# IPO9 (Importin-9), Homo sapiens (entries 1 to 300 of 900)

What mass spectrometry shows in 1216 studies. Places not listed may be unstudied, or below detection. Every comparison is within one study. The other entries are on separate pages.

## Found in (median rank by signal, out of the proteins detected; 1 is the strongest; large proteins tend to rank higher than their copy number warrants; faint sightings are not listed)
- NB1 cells	#330 of 8300 (2 studies, 300 to 360)
- PNT1A cells	#270 of 5300 (1 study)
- MAST109 cells	#460 of 8700 (1 study)
- Mast97 cells	#470 of 8700 (1 study)
- blastocyst	#400 of 5800 (1 study)
- KCNR cells	#510 of 8700 (1 study)
- iPSC-derived neural cells	#530 of 8300 (1 study)
- NCI-H660 cells	#570 of 9500 (1 study)
- gingival fibroblasts (Homo sapiens with Human alphaherpesvirus 1)	#430 of 5200 (1 study)
- germinal vesicle oocytes	#470 of 6000 (1 study)
- iPSC-derived neuronal cells	#520 of 7600 (1 study)
- iPSC-derived astrocytes (Homo sapiens with JC polyomavirus)	#520 of 7600 (1 study)
- low-grade serous ovarian cancer cells	#350 of 3400 (1 study)
- K029A cells	#490 of 6600 (1 study)
- differentiated neural progenitor cells	#470 of 5900 (1 study)
- D283 Med cells	#630 of 9600 (1 study)
- blood	#300 of 2100 (2 studies, 120 to 470)
- MDA-MB-231-LM2 cells	#500 of 5600 (1 study)
- SH-SY5Y cells	#560 of 7100 (16 studies, middle half 470 to 740)
- mammary epithelial and breast cancer cell lines	#450 of 4300 (1 study)
- A549-hACE2 cells	#560 of 6700 (1 study)
- Burkitt lymphoma tumor	#480 of 4900 (1 study)
- glioma stem cells	#580 of 7000 (3 studies, 400 to 1000)
- Panc 10.05 cells	#520 of 5500 (1 study)
- giant cell tumor of bone cells	#590 of 7000 (1 study)
- A549-hACE2 cells (Homo sapiens with Severe acute respiratory syndrome coronavirus 2)	#570 of 6700 (1 study)
- UPMD2 cells	#410 of 3200 (1 study)
- neural stem cells	#670 of 8400 (2 studies, 380 to 960)
- intestinal epithelial cell monolayers	#550 of 5500 (1 study)
- SNU-C5 cells (Homo sapiens with Escherichia coli)	#710 of 9100 (1 study)
- SW1990 cells	#620 of 7000 (1 study)
- Ewing sarcoma cells	#670 of 7300 (1 study)
- osteoblasts	#660 of 7100 (1 study)
- cervical squamous cell carcinoma cells	#620 of 6300 (1 study)
- SNU-C5 cells	#710 of 8000 (1 study)
- SK-MEL-147 cells	#710 of 8000 (1 study)
- TT cells	#720 of 8100 (1 study)
- Ewing sarcoma xenograft tumors (Homo sapiens with Mus musculus)	#600 of 5600 (1 study)
- ovarian clear cell carcinoma cells	#630 of 6100 (1 study)
- osteosarcoma cells	#680 of 7100 (1 study)
- SCC13 cells	#530 of 4400 (1 study)
- LM2 cells	#710 of 7400 (1 study)
- RERF-LC-KJ cells	#470 of 3300 (1 study)
- bone marrow stromal stem cells	#500 of 3700 (1 study)
- AsPC-1 cells	#620 of 5300 (2 studies, 390 to 840)
- A549 cells (Homo sapiens with Influenza B virus)	#620 of 5300 (1 study)
- CHME3 cells	#520 of 3800 (1 study)
- MelJuSo cells	#610 of 5000 (2 studies, 460 to 750)
- RPE1 cells	#580 of 4600 (3 studies, 400 to 1100)
- A2780 cells	#740 of 7300 (3 studies, 600 to 860)
- cultured breast cell line	#720 of 6900 (1 study)
- liver sinusoidal endothelial cells	#720 of 6800 (1 study)
- SKOV3-IP1 cells	#690 of 6300 (1 study)
- iPSC-derived neurons	#720 of 6800 (6 studies, 670 to 990)
- HCCLM3 cells	#670 of 5800 (1 study)
- SK-N-BE(2) cells	#710 of 6600 (2 studies, 630 to 790)
- COR-L24 cells	#810 of 8500 (1 study)
- Patu-T cells	#470 of 2800 (1 study)
- retinal pigment epithelium	#760 of 7100 (1 study)
- A549 cells (Homo sapiens with Simian adenovirus Y25 with Severe acute respiratory syndrome coronavirus 2)	#720 of 6400 (1 study)
- SK-BR-3 cells	#670 of 5600 (3 studies, 460 to 2700)
- neural stem cell spheroids	#460 of 2600 (1 study)
- SK-N-BE(2) cells (Homo sapiens with Human alphaherpesvirus 3)	#680 of 5600 (1 study)
- PSN1 cells	#860 of 8900 (1 study)
- telencephalic organoids	#720 of 5900 (1 study)
- HEK293 Flp-In cells	#860 of 8400 (1 study)
- bone marrow mesenchymal stem cells	#700 of 5500 (2 studies, 520 to 880)
- RT-112 cells	#480 of 2600 (1 study)
- iPSC-derived cortical neurons	#700 of 5500 (2 studies, 450 to 950)
- embryonic stem cells	#800 of 7200 (5 studies, 600 to 850)
- OCI-Ly1 cells	#840 of 7900 (1 study)
- Hep3B2.1-7 cells	#770 of 6600 (1 study)
- NT2-D1 cells	#660 of 4800 (1 study)
- trophectoderm-like cells	#890 of 8600 (1 study)
- A673 cells	#750 of 5900 (2 studies, 560 to 940)
- MM6 cells	#750 of 5900 (1 study)
- cultured cancer cells	#890 of 8300 (1 study)
- Calu-3 cells (Homo sapiens with Severe acute respiratory syndrome coronavirus 2)	#840 of 7400 (4 studies, 500 to 1600)
- SCC61 cells	#570 of 3300 (1 study)
- NBL-S cells	#630 of 3900 (1 study)
- embryoid bodies	#860 of 7200 (1 study)
- reticulocytes	#350 of 1200 (1 study)
- IMR-32 cells	#570 of 3200 (1 study)
- red blood cells	#290 of 800 (4 studies, 220 to 330)
- SW1710 cells	#520 of 2500 (1 study)
- cortical organoids	#720 of 4800 (5 studies, 360 to 1900)
- endothelial cells	#680 of 4300 (1 study)
- OECM-1 cells	#850 of 6700 (1 study)
- 2-cell embryo	#810 of 6100 (1 study)
- GSC456 glioblastoma stem cells	#870 of 7000 (1 study)
- iPS cells	#600 of 3400 (5 studies, 400 to 1100)
- H9 embryonic stem cells	#710 of 4600 (1 study)
- medulloblastoma	#930 of 7700 (2 studies, 840 to 1000)
- H4 neuroglioma cells	#620 of 3500 (1 study)
- AGS cells	#770 of 5300 (3 studies, 150 to 1200)
- Flp-In 293 cells	#930 of 7700 (1 study)
- LNCaP AI cells	#880 of 6700 (1 study)
- 1BR3-hTERT cells	#920 of 7400 (1 study)
- iPSC-derived myoblasts	#810 of 5700 (1 study)
- MDA-MB-468 cells	#800 of 5600 (5 studies, 700 to 1100)
- AC16 cells	#870 of 6500 (2 studies, 850 to 890)
- BJ-5ta cells	#870 of 6400 (1 study)
- OCI-AML2 cells	#790 of 5200 (2 studies, 700 to 870)
- MRC-5 cells (Homo sapiens with Simian adenovirus Y25 with Severe acute respiratory syndrome coronavirus 2)	#840 of 5900 (1 study)
- HMC3 cells	#980 of 8100 (2 studies, 440 to 1500)
- aortic endothelial cells	#860 of 6100 (2 studies, 580 to 1100)
- IMR-90 cells	#960 of 7500 (1 study)
- KG-1 cells	#860 of 6000 (1 study)
- UPMM3 cells	#640 of 3200 (1 study)
- mesangial cells	#930 of 6800 (1 study)
- NCI-H1650 cells	#650 of 3300 (1 study)
- cardiac endothelial cells	#1000 of 8400 (1 study)
- KM12L4a cells	#850 of 5600 (1 study)
- ChiPS4 cells	#700 of 3900 (1 study)
- medulloblastoma tumor	#1000 of 8300 (1 study)
- SNU-423 cells	#920 of 6600 (1 study)
- iPSC-derived retinal pigment epithelium	#990 of 7600 (1 study)
- A375 cells	#860 of 5600 (16 studies, middle half 640 to 1000)
- ventricular zone	#580 of 2600 (1 study)
- KURAMOCHI cells	#820 of 5100 (1 study)
- bone marrow reticulocytes	#480 of 1700 (1 study)
- HEK293T cells (Homo sapiens with Severe acute respiratory syndrome coronavirus 2)	#830 of 5200 (1 study)
- enteroids	#920 of 6300 (1 study)
- brain endothelial cells	#1100 of 8500 (1 study)
- mesenchymal stem cells	#920 of 6300 (3 studies, 680 to 1700)
- induced pluripotent stem cells	#970 of 7000 (20 studies, middle half 650 to 1300)
- kidney tubular epithelial cells	#1100 of 9200 (1 study)
- iPSC-derived cardiac cells	#970 of 6800 (1 study)
- hTERT RPE-1 cells	#1000 of 7100 (3 studies, 610 to 1000)
- NT2 cells	#930 of 6100 (2 studies, 920 to 940)
- skeletal muscle myotubes	#700 of 3400 (2 studies, 650 to 750)
- UPMM2 cells	#660 of 3000 (1 study)
- LM3 cells	#870 of 5300 (1 study)
- SeAx cells	#710 of 3500 (1 study)
- MEL202 R625G-DEG cells	#1100 of 7900 (1 study)
- OPM-2 cells	#1100 of 8100 (1 study)
- N/TERT keratinocytes	#830 of 4700 (1 study)
- SK-MEL-239 cells	#830 of 4700 (1 study)
- MRC-5 cells	#840 of 4700 (2 studies, 750 to 920)
- HL-60 cells	#890 of 5400 (5 studies, 800 to 2500)
- placenta barrier model	#1000 of 7000 (1 study)
- pluripotent stem cell-derived neurons	#780 of 4100 (1 study)
- RD cells	#1100 of 7700 (2 studies, 750 to 1400)
- Huh-7 Lunet cells	#640 of 2700 (1 study)
- HFF-1 cells (Homo sapiens with Human betaherpesvirus 5)	#880 of 5100 (1 study)
- 293T cells (Homo sapiens with Severe acute respiratory syndrome coronavirus 2)	#1100 of 7600 (1 study)
- teratoma	#720 of 3400 (1 study)
- OCI-AML5 cells	#950 of 5900 (1 study)
- SW1463 cells	#1100 of 8600 (1 study)
- NCI-H1568 cells	#1000 of 7200 (1 study)
- U2OS cells	#870 of 5000 (19 studies, middle half 560 to 1100)
- dermal lymphatic endothelial cells	#850 of 4600 (1 study)
- BT-549 cells	#960 of 5900 (4 studies, 420 to 2000)
- LS180 cells	#1300 of 11000 (1 study)
- naive pluripotent stem cells	#820 of 4300 (1 study)
- OKF6/TERT1 cells	#810 of 4100 (1 study)
- ML-2 cells	#970 of 5800 (1 study)
- Mono-Mac-6 cells	#980 of 6000 (1 study)
- lentoid bodies	#1200 of 8700 (1 study)
- HUVEC-CS cells	#980 of 5900 (1 study)
- pancreatic duct-like organoids	#920 of 5200 (2 studies, 900 to 930)
- NALM-6 cells	#1200 of 8100 (1 study)
- double-positive cells	#970 of 5800 (1 study)
- A375R cells	#960 of 5600 (1 study)
- Huh7 xenograft tumor (Homo sapiens with Mus musculus)	#850 of 4400 (1 study)
- neuroepithelial stem cells	#730 of 3200 (1 study)
- lymphoblastoid cells	#780 of 3600 (2 studies, 650 to 900)
- WM239A cells	#1100 of 7200 (1 study)
- Huh7 cells (Homo sapiens with SARS coronavirus)	#1000 of 6500 (1 study)
- blood outgrowth endothelial cells	#1200 of 8300 (1 study)
- HEL92.1.7 cells	#990 of 5800 (1 study)
- tonsil	#920 of 5000 (1 study)
- MKL-1 cells (Homo sapiens with Merkel cell polyomavirus)	#820 of 3900 (1 study)
- T24 cells	#990 of 5700 (3 studies, 560 to 1200)
- neural progenitor cells	#1100 of 6500 (4 studies, 600 to 1800)
- LN-18 cells	#630 of 2300 (1 study)
- glioblastoma cells	#940 of 5000 (6 studies, 710 to 1600)
- 293T cells	#970 of 5400 (2 studies, 870 to 1100)
- kidney endothelial cells	#1200 of 8500 (1 study)
- liver endothelial cells	#1200 of 8400 (1 study)
- mammary xenograft tumor (Homo sapiens with Mus musculus)	#1200 of 8100 (1 study)
- SKM-1 cells	#1000 of 6000 (1 study)
- dermal microvascular endothelial cells	#1100 of 6700 (2 studies, 700 to 1500)
- lung endothelial cells	#1200 of 8500 (1 study)
- synovial fibroblasts	#1000 of 6000 (1 study)
- A1847 cells	#900 of 4400 (1 study)
- midbrain organoids	#900 of 4400 (2 studies, 530 to 1300)
- HUVEC	#1100 of 6300 (6 studies, 870 to 1800)
- SIG-M5 cells	#1000 of 5800 (1 study)
- HAP1 cells	#1100 of 7000 (12 studies, middle half 980 to 2200)
- DAOY cells	#1100 of 5900 (2 studies, 1000 to 1100)
- GAMG cells	#1100 of 7000 (2 studies, 920 to 1400)
- cerebral organoids	#1000 of 5700 (8 studies, middle half 860 to 1200)
- HEK293A cells	#910 of 4400 (1 study)
- NLF cells	#820 of 3600 (1 study)
- LP-1 cells	#1200 of 8100 (1 study)
- A549 cells (Homo sapiens with Human adenovirus C serotype 5)	#1000 of 5600 (1 study)
- Merkel cell carcinoma xenograft tumor (Homo sapiens with Mus musculus)	#1400 of 11000 (1 study)
- U1 cells (Homo sapiens with Human immunodeficiency virus 1)	#1100 of 6400 (1 study)
- lymphoma cell lines	#1300 of 9100 (1 study)
- OCI-AML3 cells	#910 of 4300 (3 studies, 900 to 990)
- UT-7 cells	#1100 of 5900 (1 study)
- SET-2 cells	#1100 of 5900 (1 study)
- MM.1S cells	#1000 of 5600 (8 studies, middle half 830 to 1500)
- prostate tumor orthograft (Homo sapiens with Mus musculus)	#760 of 3000 (1 study)
- bone marrow mesenchymal stromal cells	#1100 of 5800 (1 study)
- iPSC-derived cardioids	#950 of 4600 (1 study)
- LX-2 cells	#1200 of 7300 (2 studies, 680 to 1700)
- HFFF-TERT fibroblasts (Homo sapiens with human cytomegalovirus)	#1100 of 5800 (1 study)
- RS4;11 cells	#1100 of 5800 (1 study)
- internal thoracic artery endothelial cells	#780 of 3000 (1 study)
- iPSC-derived neural stem cells (Homo sapiens with Dengue virus)	#550 of 1500 (1 study)
- SK-N-BE(2)-C cells	#980 of 4700 (1 study)
- induced neurons	#1100 of 5900 (5 studies, 380 to 1400)
- LN-229 cells	#640 of 2000 (2 studies, 500 to 770)
- KG-1a cells	#1100 of 6000 (1 study)
- H292 cells	#590 of 1700 (1 study)
- iPSC-derived dopaminergic neurons	#1300 of 8800 (1 study)
- neuroblastoma cells	#750 of 2700 (2 studies, 540 to 960)
- MIA PaCa-2 cells	#1000 of 5100 (13 studies, middle half 970 to 1200)
- umbilical vein endothelial cells	#1100 of 5400 (5 studies, 870 to 1200)
- pericytes	#1200 of 6500 (1 study)
- iPSC-derived neural stem cells	#560 of 1500 (1 study)
- LS1034 cells	#1300 of 7900 (1 study)
- GP2d cells	#1100 of 6200 (1 study)
- JeKo-1 cells	#1100 of 5500 (1 study)
- cholangiocytes	#1300 of 7500 (1 study)
- SK-N-SH cells (Homo sapiens with West Nile virus)	#830 of 3200 (1 study)
- exocrine pancreas parenchyma	#1100 of 5900 (1 study)
- SaOS-2 cells	#1100 of 5400 (2 studies, 230 to 1900)
- MCF7-TR cells	#820 of 3100 (1 study)
- Caco-2 cells (Homo sapiens with Severe acute respiratory syndrome coronavirus 2)	#1000 of 5100 (4 studies, 630 to 2500)
- MCF10A cells	#990 of 4500 (10 studies, middle half 650 to 1300)
- A549 cells	#1200 of 6200 (29 studies, middle half 940 to 1700)
- HEK293T cells	#1100 of 5200 (47 studies, middle half 710 to 1400)
- Panc-1 cells	#1100 of 5600 (8 studies, middle half 870 to 1400)
- KBM-7 cells	#1300 of 7500 (1 study)
- melanoma	#1300 of 7300 (3 studies, 1100 to 3100)
- iPSC-derived podocytes	#880 of 3400 (1 study)
- H1944 cells	#780 of 2700 (1 study)
- A-498 cells	#1100 of 5300 (2 studies, 970 to 1200)
- trophoblast stem cells	#1100 of 5200 (2 studies, 580 to 1600)
- SUM159PT cells	#1100 of 5600 (5 studies, 610 to 1600)
- DU145 cells	#1200 of 6200 (2 studies)
- cancer cell lines	#1300 of 6900 (2 studies, 860 to 1700)
- Huh7 cells (Homo sapiens with Severe acute respiratory syndrome coronavirus 2)	#1300 of 7600 (1 study)
- ovarian tumor	#1300 of 7300 (3 studies, 950 to 1400)
- TIG-3 cells	#1300 of 6700 (1 study)
- ERα-CALUX cells	#1100 of 4700 (1 study)
- JJN-3 cells	#1400 of 8400 (1 study)
- iPSC-derived neural stem cells (Homo sapiens with Zika virus)	#600 of 1500 (1 study)
- bladder cancer cell lines	#1100 of 4900 (1 study)
- SK-N-SH cells (Homo sapiens with Japanese encephalitis virus)	#880 of 3200 (1 study)
- BT-474 cells	#1200 of 5800 (4 studies, 930 to 1400)
- JSQ-3 cells	#890 of 3300 (1 study)
- T47D cells	#1000 of 4300 (8 studies, middle half 640 to 1200)
- IGROV1 cells	#1100 of 5200 (1 study)
- frontal lobe	#850 of 3000 (1 study)
- jejunal enteroids	#1300 of 6700 (1 study)
- HPNE cells	#1100 of 4900 (1 study)
- MOLT-4 cells	#1200 of 5600 (2 studies)
- 92-1 cells	#850 of 2900 (1 study)
- ARPE-19 cells	#1300 of 6600 (2 studies)
- pericytes (Homo sapiens with Human immunodeficiency virus 1 with Severe acute respiratory syndrome coronavirus 2)	#1300 of 6500 (1 study)
- THP-1 macrophages (Homo sapiens with Vaccinia virus)	#1300 of 7200 (1 study)
- ACH-3P cells	#800 of 2600 (1 study)
- Ishikawa cells	#1200 of 5400 (2 studies, 940 to 1400)
- fibroblasts (Homo sapiens with Murine respirovirus)	#1400 of 7300 (1 study)
- THP-1 macrophages	#1100 of 4800 (8 studies, middle half 890 to 1500)
- BEAS-2B cells	#1100 of 5100 (2 studies, 930 to 1400)
- HepAD38 cells	#1100 of 4400 (1 study)
- CD34+ hematopoietic stem/progenitor cells	#1300 of 7000 (1 study)
- hESC-derived organoids	#1400 of 7200 (1 study)
- EOL-1 cells	#1200 of 5900 (1 study)
- EA.hy926 cells	#1400 of 7900 (2 studies, 1100 to 1800)
- triple-negative breast cancer cells	#770 of 2300 (1 study)
- BE(2)-C cells	#1200 of 5400 (2 studies, 640 to 1700)
- MFM223 and MDA-MB-231 cells	#1300 of 6900 (1 study)
- A431 cells	#1300 of 6200 (4 studies, 870 to 2900)
- HFFF-TERT fibroblasts (Homo sapiens with Vaccinia virus)	#1400 of 6900 (2 studies, 1300 to 1400)
- KGN cells	#1000 of 4100 (3 studies, 640 to 1800)
- iPSC-derived cardiomyocyte differentiation culture	#1100 of 4400 (1 study)
- tumor pericytes	#1200 of 5600 (1 study)
- skin fibroblasts	#1000 of 4100 (9 studies, middle half 920 to 1500)
- HT-29 cells	#1400 of 7500 (5 studies, 1100 to 1600)
- LS174T cells	#1100 of 4700 (2 studies, 1100 to 1200)
- SW48 cells	#960 of 3400 (1 study)
- foreskin fibroblasts	#1200 of 5100 (2 studies)
- SCaBER cells	#1200 of 5400 (1 study)
- endothelial colony forming cells	#1500 of 8300 (1 study)
- neurons	#1300 of 5800 (1 study)
- Huh7 cells (Homo sapiens with MERS coronavirus)	#1400 of 6900 (1 study)
- SD-1 cells	#1200 of 5700 (1 study)
- JHOC-5 cells	#1400 of 6900 (2 studies, 1100 to 1600)
- CHP-212 cells	#730 of 1900 (1 study)
- Caco-2 cells	#1200 of 4900 (6 studies, 750 to 1700)
- BT-20 cells	#1300 of 6000 (2 studies, 1100 to 1500)
- bone marrow mesenchymal progenitor cells	#990 of 3500 (1 study)
- 22Rv1 cells	#1200 of 5100 (8 studies, middle half 650 to 1700)
- HCT116 cells	#1200 of 5300 (33 studies, middle half 940 to 1700)